# SPA17 – Sperm surface protein Sp17 in Homo sapiens

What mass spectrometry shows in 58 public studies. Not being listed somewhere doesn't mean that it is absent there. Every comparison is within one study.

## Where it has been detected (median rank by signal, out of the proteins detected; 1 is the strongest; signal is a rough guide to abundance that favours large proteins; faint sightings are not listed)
- sperm [#220 of 2600 (9 studies, middle half 150 to 480)]
- semen [#410 of 1300 (2 studies, 380 to 440)]
- testis [#940 of 5700 (1 study)]
- air-liquid interface bronchial epithelial cultures (Homo sapiens with Rhinovirus C) [#640 of 1900 (1 study)]
- urinary bladder [#600 of 1600 (1 study)]
- small airway [#1300 of 2600 (1 study)]
- honeycomb cyst airway [#2000 of 3500 (1 study)]
- nasal epithelium ALI culture [#2200 of 4300 (1 study)]
- bronchoalveolar lavage fluid [#2400 of 4600 (1 study)]
- nasal epithelium ALI culture (Homo sapiens with Severe acute respiratory syndrome coronavirus 2) [#2400 of 4300 (1 study)]
- mesenchymal stem cells [#3200 of 7500 (1 study)]
- HEK293T cells [#3800 of 8500 (3 studies, 2500 to 4700)]
- stem cell-derived islets [#3000 of 4700 (1 study)]
- LM2 cells [#4100 of 7400 (1 study)]
- LNCaP cells [#4500 of 8800 (1 study)]
- Jurkat cells [#4600 of 8300 (2 studies, 3700 to 5400)]
- MCF-7 cells [#4600 of 7400 (1 study)]
- HT-29 cells [#4700 of 7500 (1 study)]
- hESC-derived organoids [#4600 of 7200 (1 study)]
- OPM-2 cells [#5000 of 8100 (1 study)]
- NCI-H660 cells [#5400 of 9500 (1 study)]
- MIA PaCa-2 cells [#5400 of 8600 (1 study)]
- prostate cancer cells [#5900 of 9600 (1 study)]
- HT-1080 cells [#5600 of 8900 (1 study)]
- SK-N-BE(2) cells [#5200 of 7600 (1 study)]
- SW480 cells [#5600 of 8500 (1 study)]
- PANC-1 cells [#5700 of 8500 (2 studies, 5600 to 5800)]
- PC-3 cells [#5900 of 9000 (1 study)]
- T-REx-293 cells [#6000 of 8900 (1 study)]

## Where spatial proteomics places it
- cytosol, including cytoskeleton (UniProt gives membrane) [HCC827 cells, NCI-H322 cells]
- cytosol (UniProt gives membrane) [HEK293 cells]

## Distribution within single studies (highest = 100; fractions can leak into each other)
- HCC1569 cells 100, BT-549 cells 55, LCC2 cells 51, HCC1937 cells 50, down to SK-BR-3 cells 32
- T47D cells 100, CAL-51 cells 38, MCF7 cells 33, HCC38 cells 32, down to HCC1419 cells 21
- MDA-MB-231 cells 100, HCC1937 cells 87, BT-549 cells 77, HCC2157 cells 66, down to MDA-MB-453 cells 47
- A3 cells 100, KOPN-8 cells 95, LC4-1 cells 92, P30-OHKUBO cells 77, down to COG-LL-394h cells 12

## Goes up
- embryoid bodies differentiated from human hi12 iPSCs vs human hi12 induced pluripotent stem cells; embryoid bodies vs iPSCs: 2.8x (n=3)
- human HEK293T cells; chronic heat stress 39 °C for 1 day vs 37 °C, wild type: 6.6x (n=3)
- human HEK293T cells; chronic heat stress 39 °C for 4 days vs 37 °C, wild type: 5.6x (n=3)
- human HEK293T cells; miR-34a vs negative control siRNA: 1.4x (n=5)
- human IMR90 lung fibroblasts; 8 uM Bortezomib (4 h) vs untreated, proliferative cells: 1.5x (n=4)
- human IMR90 lung fibroblasts; 8 uM Bortezomib (4 h) vs untreated, senescent cells: 2.2x (n=4)
- airway cells laser-microdissected from human lung tissue sections; fibrotic honeycomb airways vs non-fibrotic control airways: 1.9x (n=6)
- human ReNcell neural stem cells differentiated into neurons; day 3 vs day 0 of neuronal induction, 2D culture: 1.6x (n=2)
- human ReNcell neural stem cells differentiated into neurons; day 3 vs day 0 of neuronal induction, 3D culture: 1.5x (n=2)

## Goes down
- human A549 lung epithelial cells; A. baumannii outer membrane vesicles (100 μg/ml, 3 h) vs PBS: 2.8x (n=5)
- human Calu-3 lung adenocarcinoma cells; ancestral SARS-CoV-2 (7 days) vs not infected: 1.3x (n=3)
- human Calu-3 lung adenocarcinoma cells; alpha variant SARS-CoV-2 (7 days) vs not infected: 1.4x (n=3)
- cultured human cells; covalent PIN1 inhibitor CL41 vs DMSO: 2x (n=2)
- cultured human cells; covalent PIN1 inhibitor CL71 vs DMSO: 1.5x (n=2)
- laser-microdissected epithelial cells from human fallopian tube lesions and high-grade serous carcinoma; STIL vs FOXJ1-negative epithelium: quantified only in FOXJ1 negative (n=8)
- human HCT116 cells with auxin-inducible degron-tagged UPF1; auxin-induced UPF1 depletion (18 h) vs DMSO: 1.8x (n=5)
- human HCT116 cells with auxin-inducible degron-tagged UPF1; auxin-induced UPF1 depletion (24 h) vs DMSO: 3.1x (n=4)
- human HEK293T cells; 10-fold excess cysteine vs complete medium (24 h): 1.7x (n=4)
- human HT-1080 fibrosarcoma cells; RSL3 vs vehicle (DMSO): 1.4x (n=3)
- proliferative early-passage human IMR90 lung fibroblasts; serum starvation (0.01% FBS, 1 day) vs complete medium: quantified only in untreated (n=3)
- H9 human embryonic stem cells differentiating into induced neurons by NGN2 induction; day 1 vs day 0 of neuronal differentiation: 1.5x (n=2)
- H9 human embryonic stem cells differentiating into induced neurons by NGN2 induction; day 12 vs day 0 of neuronal differentiation: 1.5x (n=2)
- human LNCaP cells; compound T (48 h) vs DMSO: quantified only in LNCaP DMSO (n=3)
- human MDA-MB-231 breast cancer cells; palbociclib (7 days) vs DMSO, in serum-containing medium: 2.1x (n=2)
- human MDA-MB-231 breast cancer cells; palbociclib (7 days) vs DMSO, serum-free medium for the last 24 h: 1.5x (n=3)
- human NCI-H1944 lung adenocarcinoma cells; IFN-γ (24 h) vs no IFN-γ, both with negative control siRNA: 1.5x (n=3)
- human NCI-H1944 lung adenocarcinoma cells; IFN-γ (48 h) vs no IFN-γ, both with negative control siRNA: 1.5x (n=3)
- human NCI-H1944 lung adenocarcinoma cells; IFN-γ (24 h) vs no IFN-γ, both with PTP4A1 siRNA: 1.7x (n=3)
- human NCI-H1944 lung adenocarcinoma cells; IFN-γ (48 h) vs no IFN-γ, both with PTP4A1 siRNA: 1.5x (n=3)
- membrane proteins enriched by Triton X-114 phase separation from human P493-6 cells; 100 nM IMP1088 for 18 h vs DMSO: 2.8x (n=4)
- human PANC-1 pancreatic cancer cells; PRLX-93936 (500 nM, 10 h) vs DMSO: 1.6x (n=3)
- human PANC-1 pancreatic cancer cells; RMC-7977 (168 h) vs DMSO: 1.6x (n=3)
- pancreatic cells differentiated in vitro from human embryonic stem cell line HUES8; day 59 duct-like organoids vs day 13 pancreatic progenitors: 2x (n=3)
- human PC3 cells; compound T (48 h) vs DMSO: quantified only in PC3 DMSO (n=3)
- PMA-differentiated human THP-1 macrophages; MVA infection (12 h) vs mock-infected (12 h): 3.5x (n=2)
- PMA-differentiated human THP-1 macrophages; MVA infection with cytosine arabinoside (12 h) vs mock-infected (12 h): 3.5x (n=2)
- PMA-differentiated human THP-1 macrophages; heat-inactivated MVA (12 h) vs mock-infected (12 h): 2x (n=2)
- human U2OS osteosarcoma cells; Nutlin-3a (24 h) vs DMSO, in parental cells: 1.9x (n=10)
- human U2OS osteosarcoma cells; Nutlin-3a (24 h) vs DMSO, in RFX7 knock-out cells: 1.8x (n=10)

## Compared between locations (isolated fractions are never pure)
- laser-microdissected epithelial cells from human fallopian tube lesions and high-grade serous carcinoma; FOXJ1-positive vs FOXJ1-negative epithelium: 3.1x higher (n=25)